APZ42_022054 (Leukotriene A-4 hydrolase), Daphnia magna

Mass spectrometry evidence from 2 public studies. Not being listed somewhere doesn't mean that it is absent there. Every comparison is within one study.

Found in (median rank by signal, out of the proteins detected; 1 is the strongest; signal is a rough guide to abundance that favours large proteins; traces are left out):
gut — #820 of 5000 (1 study)
whole body — #1100 of 4400 (1 study)
whole organism — #980 of 2300 (1 study)